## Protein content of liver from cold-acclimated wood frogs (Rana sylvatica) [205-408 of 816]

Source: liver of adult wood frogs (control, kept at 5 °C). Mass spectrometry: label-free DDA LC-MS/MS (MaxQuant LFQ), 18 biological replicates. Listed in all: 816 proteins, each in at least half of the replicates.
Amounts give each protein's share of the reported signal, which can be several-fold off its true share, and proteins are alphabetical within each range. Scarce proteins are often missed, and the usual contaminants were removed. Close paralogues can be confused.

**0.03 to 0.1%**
id	protein name
A0A2G9P1A4	60S ribosomal protein L31
A0A2G9P7U0	AlaDh_PNT_C domain-containing protein
A0A2G9QKB5	S100/CaBP-9k-type calcium binding subdomain domain-containing protein
A0A2G9R3G1	RRM domain-containing protein
A0A2G9R559	RRM domain-containing protein
A0A2G9R8P2	GMP reductase
A0A2G9RF62	CCHC-type domain-containing protein
A0A2G9RFP4	HATPase_c domain-containing protein
A0A2G9RJ69	14_3_3 domain-containing protein
A0A2G9RLN5	heme oxygenase (biliverdin-producing)
A0A2G9RM75	Elongation factor 1-beta
A0A2G9RMT4	Protein NDRG2
A0A2G9RMV2	Thiolase_N domain-containing protein
A0A2G9RNA8	26S proteasome non-ATPase regulatory subunit 13
A0A2G9RPK1	Uncharacterized protein
A0A2G9RPX1	Nucleosome assembly protein 1-like 1
A0A2G9RQG7	Fibrillar collagen NC1 domain-containing protein
A0A2G9RQL4	60S ribosomal protein L7a
A0A2G9RRN1	Chloride intracellular channel protein
A0A2G9RVK9	CCT-beta
A0A2G9RW81	NACHT domain-containing protein
A0A2G9RWF2	Microsomal glutathione S-transferase 3
A0A2G9RWH0	Ubiquitin-activating enzyme E1
A0A2G9RYY0	Polyadenylate-binding protein
A0A2G9RZT1	Tubulin-folding cofactor B
A0A2G9RZU9	Carboxylic ester hydrolase
A0A2G9RZW0	Carboxylesterase type B domain-containing protein
A0A2G9S1B7	Myosin motor domain-containing protein
A0A2G9S2X2	Clathrin-link domain-containing protein
A0A2G9S2Y2	Band 4.1 C-terminal domain-containing protein
A0A2G9S6B3	C-type lectin domain-containing protein
A0A2G9SDS2	unspecific monooxygenase
A0A2G9SEJ0	SPRY domain-containing protein
A0A2G9SHF6	Ribosomal protein
A0A2G9SKL5	RRM domain-containing protein
A5LHA3	Annexin
A5LHA5	Annexin
AB205_0001020	RRM domain-containing protein
AB205_0001220	IF rod domain-containing protein
AB205_0001730	Prohibitin
AB205_0002600	Ribosomal_S7 domain-containing protein
AB205_0006290	Citrate synthase
AB205_0006390	Carrier domain-containing protein
AB205_0007910	Hypoxia up-regulated protein 1
AB205_0011890	Vps5 domain-containing protein
AB205_0012540	Spectrin beta chain, non-erythrocytic 1
AB205_0017280	Catechol O-methyltransferase
AB205_0017910	Uncharacterized protein
AB205_0020380	Myosin tail domain-containing protein
AB205_0021470	Uncharacterized protein
AB205_0021640	Large ribosomal subunit protein eL13
AB205_0022890	Tropomyosin alpha-1 chain
AB205_0023340	T-complex protein 1 subunit delta
AB205_0023590	Protein SET
AB205_0025160	Uncharacterized protein
AB205_0025380	60S ribosomal protein L21
AB205_0028620	Voltage-dependent anion-selective channel protein 3
AB205_0035120	Small ubiquitin-related modifier
AB205_0036340	Sulfurtransferase
AB205_0037160	IF rod domain-containing protein
AB205_0037710	14_3_3 domain-containing protein
AB205_0038400	Alanine--glyoxylate aminotransferase 2, mitochondrial
AB205_0043290	KH domain-containing protein
AB205_0046070	Inositol monophosphatase 1
AB205_0048320	40S ribosomal protein S9
AB205_0051300	RRM domain-containing protein
AB205_0053510	40S ribosomal protein S12
AB205_0055490	26S proteasome non-ATPase regulatory subunit 6
AB205_0057580	Helicase C-terminal domain-containing protein
AB205_0058010	K Homology domain-containing protein
AB205_0061300	Uncharacterized protein
AB205_0061370	Large ribosomal subunit protein uL4 C-terminal domain-containing protein
AB205_0061630	Uncharacterized protein
AB205_0063890	Aldehyde oxidase/xanthine dehydrogenase a/b hammerhead domain-containing protein
AB205_0064980	Peptidase_M24_C domain-containing protein
AB205_0065570	Uncharacterized protein
AB205_0067020	RRM domain-containing protein
AB205_0069170	Proteasome subunit alpha type-4
AB205_0074660	40S ribosomal protein S18
AB205_0075120	LIM zinc-binding domain-containing protein
AB205_0075750	FERM domain-containing protein
AB205_0077480	Electron transfer flavoprotein-ubiquinone oxidoreductase
AB205_0078730	Flavodoxin-like domain-containing protein
AB205_0080060	60S ribosomal protein L13a
AB205_0080130	UV excision repair protein RAD23
AB205_0081900	Eukaryotic translation initiation factor 5A
AB205_0083770	Galectin
AB205_0088250	Aldedh domain-containing protein
AB205_0091480	C-type lectin domain-containing protein
AB205_0091910	Acyl-CoA synthetase family member 2, mitochondrial
AB205_0092040	Small monomeric GTPase
AB205_0100780	Calponin-homology (CH) domain-containing protein
AB205_0103950	Ferritin
AB205_0104420	RNA helicase
AB205_0106400	Ras-GAP domain-containing protein
AB205_0106760	Tr-type G domain-containing protein
AB205_0108340	HELP domain-containing protein
AB205_0109840	GCV_T_C domain-containing protein
AB205_0113550	T-complex protein 1 subunit eta
AB205_0115450	Uncharacterized protein
AB205_0117440	Ras-related protein Rab-25
AB205_0118460	40S ribosomal protein S28
AB205_0119180	Histidine ammonia-lyase
AB205_0119900	Lumican
AB205_0120680	Sulfotransferase
AB205_0121330	DEAD box protein 5
AB205_0123630	Carboxymethylenebutenolidase homolog
AB205_0125820	Aconitase domain-containing protein
AB205_0125950	Alpha-L-fucosidase I
AB205_0128030	40S ribosomal protein S6
AB205_0129100	Ribosomal protein L19
AB205_0132640	Proteasome subunit alpha type-2
AB205_0139000	short-chain acyl-CoA dehydrogenase
AB205_0141860	40S ribosomal protein S19
AB205_0146600	Ribosomal protein L23/L25 N-terminal domain-containing protein
AB205_0149830	PALP domain-containing protein
AB205_0151250	Actin-related protein 3
AB205_0151400	RPN1_C domain-containing protein
AB205_0151410	26S proteasome non-ATPase regulatory subunit 2
AB205_0152590	Transferrin-like domain-containing protein
AB205_0154730	Aldo_ket_red domain-containing protein
AB205_0155090	AP complex subunit beta
AB205_0155310	Cathepsin X
AB205_0155840	F-actin-capping protein subunit alpha
AB205_0159100	Aconitate hydratase
AB205_0161090	Phosphatase PP2A regulatory subunit A/Splicing factor 3B subunit 1-like HEAT repeat domain-containing protein
AB205_0161870	BBC domain-containing protein
AB205_0162340	T-complex protein 1 subunit alpha
AB205_0163380	Sulfotransferase
AB205_0164650	40S ribosomal protein S15a
AB205_0165030	RNA helicase
AB205_0167290	Small ribosomal subunit protein uS9
AB205_0167300	Transforming protein RhoA
AB205_0169310	40S ribosomal protein S2
AB205_0169570	Mitochondrial ornithine transporter 1
AB205_0177950	Component 3 of promoter of RISC
AB205_0180540	EF-hand domain-containing protein
AB205_0180550	SH3 domain-containing protein
AB205_0182700	Carbonyl reductase 1
AB205_0182800	PCI domain-containing protein
AB205_0188860	Complement C3
AB205_0191250	eIF2B_5 domain-containing protein
AB205_0194820	Aminotran_1_2 domain-containing protein
AB205_0196140	T-complex protein 1 subunit gamma
AB205_0197310	Plectin
AB205_0198260	Uncharacterized protein
AB205_0199010	40S ribosomal protein S25
AB205_0200280	Retinol dehydrogenase 16
AB205_0203070	Perilipin
AB205_0203710	ATP-synt_ab domain-containing protein
AB205_0207380	Flotillin
AB205_0208750	60S ribosomal protein L14
AB205_0210540	Aminotran_1_2 domain-containing protein
AB205_0214360	Ribosomal_L19e domain-containing protein
AB205_0214940	T-complex protein 1 subunit zeta
AB205_0217430	Cysteinylglycine-S-conjugate dipeptidase
AB205_0220840	RL10P_insert domain-containing protein
AB205_0222220	40S ribosomal protein S11
ANXA2	Annexin
ARF1	ADP-ribosylation factor 1
ATP5I	ATP synthase subunit e, mitochondrial
bdh2	Dehydrogenase/reductase SDR family member 6
C1C3J3	Actin-related protein 2/3 complex subunit 3
C1C418	Ubiquitin-conjugating enzyme E2 L3
C1C4D7	60S ribosomal protein L18
C1C4J3	60S ribosomal protein L7
C1C4S7	60S acidic ribosomal protein P2
C1C4T0	Calpactin I light chain
C1C528	Proteasome subunit beta
CF115	ABRA C-terminal-like protein
GDIS	Rho GDP-dissociation inhibitor 2
HDGF	Hepatoma-derived growth factor
NMRL1	NmrA-like family domain-containing protein 1
NPM	Nucleophosmin
P02011	Hemoglobin subunit alpha-3
P31226	Saxiphilin
PHOP2	Probable phosphatase phospho2
PSB1A	Proteasome subunit beta
PSB7	Proteasome subunit beta
Q6ED36	60S ribosomal protein L8
Q91309	6-phosphofructo-2-kinase/fructose-2,6-bisphosphatase
RL24	60S ribosomal protein L24
RS20	40S ribosomal protein S20
SNRPC	U1 small nuclear ribonucleoprotein C
STM1A	Stathmin
TIMD1	Hepatitis A virus cellular receptor 1 homolog
TPD52	Tumor protein D52
UBIQ	40S ribosomal protein S27a

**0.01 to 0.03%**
gene or accession	protein
A0A2G9P249	FAA_hydrolase domain-containing protein
A0A2G9RIY2	AA_TRNA_LIGASE_II_ALA domain-containing protein
A0A2G9SJZ5	Dynein light chain
A0A2G9SKU8	Histone domain-containing protein
AB205_0008310	Beta_elim_lyase domain-containing protein
AB205_0022280	Annexin
AB205_0084250	Calreticulin
AB205_0087120	Thioredoxin domain-containing protein
AB205_0087130	Adaptin_N domain-containing protein
AB205_0091170	RRM domain-containing protein
AB205_0118970	Oxoglutarate dehydrogenase (succinyl-transferring)
AB205_0151840	Puromycin-sensitive aminopeptidase
AB205_0153710	3HCDH domain-containing protein
AB205_0167330	UDP-N-acetylhexosamine pyrophosphorylase
AB205_0180050	Retinol dehydrogenase 16
C1C4R7	60S ribosomal protein L18a